# ohrR, OhrR in Pseudomonas aeruginosa

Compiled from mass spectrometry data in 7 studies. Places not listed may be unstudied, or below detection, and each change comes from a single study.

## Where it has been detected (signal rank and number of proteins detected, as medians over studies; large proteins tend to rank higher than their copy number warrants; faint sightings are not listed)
- cultured cells | no. 1300 of 3400 (4 studies, 520 to 1900)

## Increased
- Pseudomonas aeruginosa clinical isolate LESB58 grown in cation-adjusted Mueller-Hinton broth; hydrogen peroxide (2 h) vs untreated 2 h control: 3.2× (n=4)
- Pseudomonas aeruginosa PAO1 cells; 10 µM D3 vs DMSO: 1.9× (n=4)

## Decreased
- Pseudomonas aeruginosa cultured in LB medium to early stationary phase; oxaborole-resistant mutant 5 vs wild type: 2.6× (n=4)
- Pseudomonas aeruginosa cultured in LB medium to early stationary phase; oxaborole-resistant mutant 7 vs wild type: quantified only in Wild type (n=4)
- Pseudomonas aeruginosa cultured in LB medium to early stationary phase; oxaborole-resistant mutant 10 vs wild type: 2.2× (n=4)

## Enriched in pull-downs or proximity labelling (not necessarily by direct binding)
- probe-labelled, biotin-enriched proteins from Pseudomonas aeruginosa PAO1 cells; heme probe IW02 vs DMSO: 4.4× (n=4)
- probe-labelled, biotin-enriched proteins from Pseudomonas aeruginosa PAO1 cells; heme probe IW28 vs DMSO: 2.4× (n=4)